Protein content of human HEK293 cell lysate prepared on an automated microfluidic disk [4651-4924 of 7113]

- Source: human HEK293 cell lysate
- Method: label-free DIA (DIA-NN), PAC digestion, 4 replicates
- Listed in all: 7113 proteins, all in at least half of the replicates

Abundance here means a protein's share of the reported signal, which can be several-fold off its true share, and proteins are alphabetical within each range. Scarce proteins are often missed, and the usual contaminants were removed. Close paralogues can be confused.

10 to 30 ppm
- ABCC1 (Multidrug resistance-associated protein 1) [P33527]
- ABCC4 (ATP-binding cassette sub-family C member 4) [O15439]
- ACSL1 (Long-chain-fatty-acid--CoA ligase 1) [P33121]
- ACSS2 (Acetyl-coenzyme A synthetase, cytoplasmic) [Q9NR19]
- ADAT3 (Probable inactive tRNA-specific adenosine deaminase-like protein 3) [Q96EY9]
- AEBP2 (Zinc finger protein AEBP2) [Q6ZN18]
- AHCYL2 (Adenosylhomocysteinase 3) [Q96HN2]
- ALKBH4 (Alpha-ketoglutarate-dependent dioxygenase alkB homolog 4) [Q9NXW9]
- ALS2 (Alsin) [Q96Q42]
- AMPH (Amphiphysin) [P49418]
- ANKRD28 (Serine/threonine-protein phosphatase 6 regulatory ankyrin repeat subunit A) [O15084]
- ANKRD49 (Ankyrin repeat domain-containing protein 49) [Q8WVL7]
- APTX (Aprataxin) [Q7Z2E3]
- ARFGEF2 (Brefeldin A-inhibited guanine nucleotide-exchange protein 2) [Q9Y6D5]
- ARHGAP8 (Rho GTPase-activating protein 8) [P85298]
- ARID1B (AT-rich interactive domain-containing protein 1B) [Q8NFD5]
- ARL14EP (ARL14 effector protein) [Q8N8R7]
- ARSA (Arylsulfatase A) [P15289]
- ATF7 (Cyclic AMP-dependent transcription factor ATF-7) [P17544]
- ATG2B (Autophagy-related protein 2 homolog B) [Q96BY7]
- ATG5 (Autophagy protein 5) [Q9H1Y0]
- ATP2B4 (Plasma membrane calcium-transporting ATPase 4) [P23634]
- ATR (Serine/threonine-protein kinase ATR) [Q13535]
- ATXN3 (Ataxin-3) [P54252]
- AVL9 (Late secretory pathway protein AVL9 homolog) [Q8NBF6]
- BMP2K (BMP-2-inducible protein kinase) [Q9NSY1]
- BRD7 (Bromodomain-containing protein 7) [Q9NPI1]
- BRK1 (Protein BRICK1) [Q8WUW1]
- BRPF3 (Bromodomain and PHD finger-containing protein 3) [Q9ULD4]
- CASKIN2 (Caskin-2) [Q8WXE0]
- CASP2 (Caspase-2) [P42575]
- CD276 (CD276 antigen) [Q5ZPR3]
- CDC20 (Cell division cycle protein 20 homolog) [Q12834]
- CDC23 (Cell division cycle protein 23 homolog) [Q9UJX2]
- CDT1 (DNA replication factor Cdt1) [Q9H211]
- CENPA (Histone H3-like centromeric protein A) [P49450]
- CENPC (Centromere protein C) [Q03188]
- CENPI (Centromere protein I) [Q92674]
- CEP170B (Centrosomal protein of 170 kDa protein B) [Q9Y4F5]
- CEP97 (Centrosomal protein of 97 kDa) [Q8IW35]
- CFAP410 (Cilia- and flagella-associated protein 410) [O43822]
- CNNM3 (Metal transporter CNNM3) [Q8NE01]
- CNOT4 (CCR4-NOT transcription complex subunit 4) [O95628]
- CNOT7 (CCR4-NOT transcription complex subunit 7) [Q9UIV1]
- COLEC12 (Collectin-12) [Q5KU26]
- CORO1A (Coronin-1A) [P31146]
- CRCP (DNA-directed RNA polymerase III subunit RPC9) [O75575]
- CRYZL1 (Quinone oxidoreductase-like protein 1) [O95825]
- CWF19L2 (CWF19-like protein 2) [Q2TBE0]
- DDX59 (Probable ATP-dependent RNA helicase DDX59) [Q5T1V6]
- DHODH (Dihydroorotate dehydrogenase (quinone), mitochondrial) [Q02127]
- DHRS11 (Dehydrogenase/reductase SDR family member 11) [Q6UWP2]
- DHX34 (Probable ATP-dependent RNA helicase DHX34) [Q14147]
- DIAPH2 (Protein diaphanous homolog 2) [O60879]
- DNAJC21 (DnaJ homolog subfamily C member 21) [Q5F1R6]
- DNMBP (Dynamin-binding protein) [Q6XZF7]
- DOCK11 (Dedicator of cytokinesis protein 11) [Q5JSL3]
- DUSP11 (RNA/RNP complex-1-interacting phosphatase) [O75319]
- DYNC2LI1 (Cytoplasmic dynein 2 light intermediate chain 1) [Q8TCX1]
- DYNLL2 (Dynein light chain 2, cytoplasmic) [Q96FJ2]
- EHD2 (EH domain-containing protein 2) [Q9NZN4]
- EHMT2 (Histone-lysine N-methyltransferase EHMT2) [Q96KQ7]
- EIF2AK4 (eIF-2-alpha kinase GCN2) [Q9P2K8]
- ELOVL5 (Very long chain fatty acid elongase 5) [Q9NYP7]
- ENDOD1 (Endonuclease domain-containing 1 protein) [O94919]
- EPHA2 (Ephrin type-A receptor 2) [P29317]
- EPHA7 (Ephrin type-A receptor 7) [Q15375]
- EPS8 (Epidermal growth factor receptor kinase substrate 8) [Q12929]
- ERBIN (Erbin) [Q96RT1]
- ERCC3 (General transcription and DNA repair factor IIH helicase/translocase subunit XPB) [P19447]
- ERCC4 (DNA repair endonuclease XPF) [Q92889]
- ERGIC1 (Endoplasmic reticulum-Golgi intermediate compartment protein 1) [Q969X5]
- EXO1 (Exonuclease 1) [Q9UQ84]
- EXOC6 (Exocyst complex component 6) [Q8TAG9]
- FADS2 (Acyl-CoA 6-desaturase) [O95864]
- FAM107B (Protein FAM107B) [Q9H098]
- FAM118B (Protein FAM118B) [Q9BPY3]
- FAM168A (Protein FAM168A) [Q92567]
- FAM32A (Protein FAM32A) [Q9Y421]
- FARS2 (Phenylalanine--tRNA ligase, mitochondrial) [O95363]
- FER (Tyrosine-protein kinase Fer) [P16591]
- FHIP1B (FHF complex subunit HOOK-interacting protein 1B) [Q8N612]
- FHIP2A (FHF complex subunit HOOK interacting protein 2A) [Q5W0V3]
- FIBP (Acidic fibroblast growth factor intracellular-binding protein) [O43427]
- FKBP9 (Peptidyl-prolyl cis-trans isomerase FKBP9) [O95302]
- FNTA (Protein farnesyltransferase/geranylgeranyltransferase type-1 subunit alpha) [P49354]
- FRYL (Protein furry homolog-like) [O94915]
- FUCA2 (Plasma alpha-L-fucosidase) [Q9BTY2]
- GAB1 (GRB2-associated-binding protein 1) [Q13480]
- GATA6 (Transcription factor GATA-6) [Q92908]
- GATD1 (Glutamine amidotransferase-like class 1 domain-containing protein 1) [Q8NB37]
- GID8 (Glucose-induced degradation protein 8 homolog) [Q9NWU2]
- GIT2 (ARF GTPase-activating protein GIT2) [Q14161]
- GNG7 (Guanine nucleotide-binding protein G(I)/G(S)/G(O) subunit gamma-7) [O60262]
- GNPAT (Dihydroxyacetone phosphate acyltransferase) [O15228]
- GPAA1 (GPI-anchor transamidase component GPAA1) [O43292]
- GSE1 (Genetic suppressor element 1) [Q14687]
- GTPBP2 (GTP-binding protein 2) [Q9BX10]
- HARS2 (Histidine--tRNA ligase, mitochondrial) [P49590]
- HAUS4 (HAUS augmin-like complex subunit 4) [Q9H6D7]
- HDAC8 (Histone deacetylase 8) [Q9BY41]
- HELZ (Probable helicase with zinc finger domain) [P42694]
- HSCB (Iron-sulfur cluster co-chaperone protein HscB) [Q8IWL3]
- HSPA1L (Heat shock 70 kDa protein 1-like) [P34931]
- IFT140 (Intraflagellar transport protein 140 homolog) [Q96RY7]
- IFT22 (Intraflagellar transport protein 22 homolog) [Q9H7X7]
- IFT74 (Intraflagellar transport protein 74 homolog) [Q96LB3]
- IKBKB (Inhibitor of nuclear factor kappa-B kinase subunit beta) [O14920]
- INTS14 (Integrator complex subunit 14) [Q96SY0]
- IQGAP3 (Ras GTPase-activating-like protein IQGAP3) [Q86VI3]
- ITPRID2 (Protein ITPRID2) [P28290]
- KANK2 (KN motif and ankyrin repeat domain-containing protein 2) [Q63ZY3]
- KDM3A (Lysine-specific demethylase 3A) [Q9Y4C1]
- KHNYN (Protein KHNYN) [O15037]
- KIDINS220 (Kinase D-interacting substrate of 220 kDa) [Q9ULH0]
- KIF15 (Kinesin-like protein KIF15) [Q9NS87]
- KIF18B (Kinesin-like protein KIF18B) [Q86Y91]
- KIF21A (Kinesin-like protein KIF21A) [Q7Z4S6]
- KLHDC4 (Kelch domain-containing protein 4) [Q8TBB5]
- KNL1 (Outer kinetochore KNL1 complex subunit KNL1) [Q8NG31]
- KRAS (GTPase KRas) [P01116]
- LANCL2 (LanC-like protein 2) [Q9NS86]
- LENG8 (Leukocyte receptor cluster member 8) [Q96PV6]
- LIMD1 (LIM domain-containing protein 1) [Q9UGP4]
- LIN9 (Protein lin-9 homolog) [Q5TKA1]
- LIPA (Lysosomal acid lipase/cholesteryl ester hydrolase) [P38571]
- LRRC8A (Volume-regulated anion channel subunit LRRC8A) [Q8IWT6]
- MAGED4 (Melanoma-associated antigen D4) [Q96JG8]
- MAGI1 (Membrane-associated guanylate kinase, WW and PDZ domain-containing protein 1) [Q96QZ7]
- MAML1 (Mastermind-like protein 1) [Q92585]
- MAP3K7 (Mitogen-activated protein kinase kinase kinase 7) [O43318]
- MBIP (MAP3K12-binding inhibitory protein 1) [Q9NS73]
- MCFD2 (Multiple coagulation factor deficiency protein 2) [Q8NI22]
- MEAK7 (MTOR-associated protein MEAK7) [Q6P9B6]
- MED29 (Mediator of RNA polymerase II transcription subunit 29) [Q9NX70]
- METTL15 (12S rRNA N(4)-cytidine methyltransferase METTL15) [A6NJ78]
- MOB2 (MOB kinase activator 2) [Q70IA6]
- MRNIP (MRN complex-interacting protein) [Q6NTE8]
- MRPS18C (Small ribosomal subunit protein bS18m) [Q9Y3D5]
- MRTFA (Myocardin-related transcription factor A) [Q969V6]
- MSL1 (Male-specific lethal 1 homolog) [Q68DK7]
- MT-ND5 (NADH-ubiquinone oxidoreductase chain 5) [P03915]
- MTARC2 (Mitochondrial amidoxime reducing component 2) [Q969Z3]
- MTG1 (Mitochondrial ribosome-associated GTPase 1) [Q9BT17]
- MTNAP1 (Mitochondrial nucleoid-associated protein 1) [Q9BSJ5]
- MTX3 (Metaxin-3) [Q5HYI7]
- MYL6B (Myosin light chain 6B) [P14649]
- NBR1 (Next to BRCA1 gene 1 protein) [Q14596]
- NCAPH2 (Condensin-2 complex subunit H2) [Q6IBW4]
- NCOR2 (Nuclear receptor corepressor 2) [Q9Y618]
- NDUFAF7 (Protein arginine methyltransferase NDUFAF7, mitochondrial) [Q7L592]
- NEBL (Nebulette) [O76041]
- NES (Nestin) [P48681]
- NEU1 (Sialidase-1) [Q99519]
- NF2 (Merlin) [P35240]
- NKTR (NK-tumor recognition protein) [P30414]
- NMNAT1 (Nicotinamide/nicotinic acid mononucleotide adenylyltransferase 1) [Q9HAN9]
- NOVA1 (RNA-binding protein Nova-1) [P51513]
- NRDE2 (Nuclear exosome regulator NRDE2) [Q9H7Z3]
- NSMCE2 (E3 SUMO-protein ligase NSE2) [Q96MF7]
- NUB1 (NEDD8 ultimate buster 1) [Q9Y5A7]
- NUMBL (Numb-like protein) [Q9Y6R0]
- ORC4 (Origin recognition complex subunit 4) [O43929]
- OSBPL3 (Oxysterol-binding protein-related protein 3) [Q9H4L5]
- P3H3 (Prolyl 3-hydroxylase 3) [Q8IVL6]
- PARS2 (Probable proline--tRNA ligase, mitochondrial) [Q7L3T8]
- PCGF1 (Polycomb group RING finger protein 1) [Q9BSM1]
- PDZD11 (PDZ domain-containing protein 11) [Q5EBL8]
- PDZD8 (PDZ domain-containing protein 8) [Q8NEN9]
- PET100 (Protein PET100 homolog, mitochondrial) [P0DJ07]
- PHLDB3 (Pleckstrin homology-like domain family B member 3) [Q6NSJ2]
- PHYHD1 (Phytanoyl-CoA dioxygenase domain-containing protein 1) [Q5SRE7]
- PIGG (GPI ethanolamine phosphate transferase 2, catalytic subunit) [Q5H8A4]
- PIK3C3 (Phosphatidylinositol 3-kinase catalytic subunit type 3) [Q8NEB9]
- PMF1 (Polyamine-modulated factor 1) [Q6P1K2]
- POLE4 (DNA polymerase epsilon subunit 4) [Q9NR33]
- POM121 (Nuclear envelope pore membrane protein POM 121) [Q96HA1]
- PPP1R11 (E3 ubiquitin-protein ligase PPP1R11) [O60927]
- PPP1R13B (Apoptosis-stimulating of p53 protein 1) [Q96KQ4]
- PPP1R14A (Protein phosphatase 1 regulatory subunit 14A) [Q96A00]
- PPP2R2D (Serine/threonine-protein phosphatase 2A 55 kDa regulatory subunit B delta isoform) [Q66LE6]
- PRKACB (cAMP-dependent protein kinase catalytic subunit beta) [P22694]
- PRKD2 (Serine/threonine-protein kinase D2) [Q9BZL6]
- PRR3 (Proline-rich protein 3) [P79522]
- PRUNE1 (Exopolyphosphatase PRUNE1) [Q86TP1]
- PTDSS2 (Phosphatidylserine synthase 2) [Q9BVG9]
- PTGR2 (Prostaglandin reductase 2) [Q8N8N7]
- PTGR3 (Prostaglandin reductase 3) [Q8N4Q0]
- PTPMT1 (Phosphatidylglycerophosphatase and protein-tyrosine phosphatase 1) [Q8WUK0]
- PTPN2 (Tyrosine-protein phosphatase non-receptor type 2) [P17706]
- PVR (Poliovirus receptor) [P15151]
- RAB12 (Ras-related protein Rab-12) [Q6IQ22]
- RAB8B (Ras-related protein Rab-8B) [Q92930]
- RABGAP1L (Rab GTPase-activating protein 1-like) [Q5R372]
- RAD18 (E3 ubiquitin-protein ligase RAD18) [Q9NS91]
- RAD51AP1 (RAD51-associated protein 1) [Q96B01]
- RAD51C (DNA repair protein RAD51 homolog 3) [O43502]
- RADX (RPA-related protein RADX) [Q6NSI4]
- RAF1 (RAF proto-oncogene serine/threonine-protein kinase) [P04049]
- RANGRF (Ran guanine nucleotide release factor) [Q9HD47]
- RAPH1 (Ras-associated and pleckstrin homology domains-containing protein 1) [Q70E73]
- RBFA (Putative ribosome-binding factor A, mitochondrial) [Q8N0V3]
- RBM19 (Probable RNA-binding protein 19) [Q9Y4C8]
- RBM45 (RNA-binding protein 45) [Q8IUH3]
- RECQL5 (ATP-dependent DNA helicase Q5) [O94762]
- RETREG2 (Reticulophagy regulator 2) [Q8NC44]
- RILPL1 (RILP-like protein 1) [Q5EBL4]
- RPAIN (RPA-interacting protein) [Q86UA6]
- RPIA (Ribose-5-phosphate isomerase) [P49247]
- RPP25 (Ribonuclease P protein subunit p25) [Q9BUL9]
- RPP30 (Ribonuclease P protein subunit p30) [P78346]
- RPS6KB2 (Ribosomal protein S6 kinase beta-2) [Q9UBS0]
- RPUSD2 (Pseudouridylate synthase RPUSD2) [Q8IZ73]
- RTN1 (Reticulon-1) [Q16799]
- RWDD1 (RWD domain-containing protein 1) [Q9H446]
- SASS6 (Spindle assembly abnormal protein 6 homolog) [Q6UVJ0]
- SDK2 (Protein sidekick-2) [Q58EX2]
- SEPTIN4 (Septin-4) [O43236]
- SERPINB1 (Leukocyte elastase inhibitor) [P30740]
- SFXN4 (Sideroflexin-4) [Q6P4A7]
- SGF29 (SAGA-associated factor 29) [Q96ES7]
- SLC1A4 (Neutral amino acid transporter A) [P43007]
- SLC35E1 (Solute carrier family 35 member E1) [Q96K37]
- SLC39A11 (Zinc transporter ZIP11) [Q8N1S5]
- SLC39A6 (Zinc transporter ZIP6) [Q13433]
- SPATS2 (Spermatogenesis-associated serine-rich protein 2) [Q86XZ4]
- SPECC1L (Cytospin-A) [Q69YQ0]
- SPTY2D1 (Protein SPT2 homolog) [Q68D10]
- SRSF12 (Serine/arginine-rich splicing factor 12) [Q8WXF0]
- STK10 (Serine/threonine-protein kinase 10) [O94804]
- STK11IP (Serine/threonine-protein kinase 11-interacting protein) [Q8N1F8]
- STX17 (Syntaxin-17) [P56962]
- SURF1 (Surfeit locus protein 1) [Q15526]
- SUSD5 (Sushi domain-containing protein 5) [O60279]
- TAF4 (Transcription initiation factor TFIID subunit 4) [O00268]
- TAF7 (Transcription initiation factor TFIID subunit 7) [Q15545]
- TAOK1 (Serine/threonine-protein kinase TAO1) [Q7L7X3]
- TATDN1 (Deoxyribonuclease TATDN1) [Q6P1N9]
- TBC1D24 (TBC1 domain family member 24) [Q9ULP9]
- TDRD7 (Tudor domain-containing protein 7) [Q8NHU6]
- TENM3 (Teneurin-3) [Q9P273]
- TGFB1 (Transforming growth factor beta-1 proprotein) [P01137]
- THAP11 (THAP domain-containing protein 11) [Q96EK4]
- TJAP1 (Tight junction-associated protein 1) [Q5JTD0]
- TLE1 (Transducin-like enhancer protein 1) [Q04724]
- TMT1A (Thiol S-methyltransferase TMT1A) [Q9H8H3]
- TMTC3 (Protein O-mannosyl-transferase TMTC3) [Q6ZXV5]
- TOP3B (DNA topoisomerase 3-beta-1) [O95985]
- TP53I3 (Quinone oxidoreductase PIG3) [Q53FA7]
- TPPP3 (Tubulin polymerization-promoting protein family member 3) [Q9BW30]
- TRABD (TraB domain-containing protein) [Q9H4I3]
- TRAM1 (Translocating chain-associated membrane protein 1) [Q15629]
- TRAPPC12 (Trafficking protein particle complex subunit 12) [Q8WVT3]
- TRIM9 (E3 ubiquitin-protein ligase TRIM9) [Q9C026]
- TRMU (Mitochondrial tRNA-specific 2-thiouridylase 1) [O75648]
- TSC22D2 (TSC22 domain family protein 2) [O75157]
- TSEN54 (tRNA-splicing endonuclease subunit Sen54) [Q7Z6J9]
- TUSC2 (Tumor suppressor candidate 2) [O75896]
- UBE2G1 (Ubiquitin-conjugating enzyme E2 G1) [P62253]
- USP22 (Ubiquitin carboxyl-terminal hydrolase 22) [Q9UPT9]
- USP8 (Ubiquitin carboxyl-terminal hydrolase 8) [P40818]
- VIPAS39 (Spermatogenesis-defective protein 39 homolog) [Q9H9C1]
- WASHC2C (WASH complex subunit 2C) [Q9Y4E1]
- WBP4 (WW domain-binding protein 4) [O75554]
- XXYLT1 (Xyloside xylosyltransferase 1) [Q8NBI6]
- YIF1A (Protein YIF1A) [O95070]
- YIPF3 (Protein YIPF3) [Q9GZM5]
- YIPF6 (Protein YIPF6) [Q96EC8]
- ZCCHC17 (Zinc finger CCHC domain-containing protein 17) [Q9NP64]
- ZGPAT (Zinc finger CCCH-type with G patch domain-containing protein) [Q8N5A5]
- ZNF22 (Zinc finger protein 22) [P17026]
- ZNF324 (Zinc finger protein 324A) [O75467]
- ZNF592 (Zinc finger protein 592) [Q92610]
- ZZEF1 (Zinc finger ZZ-type and EF-hand domain-containing protein 1) [O43149]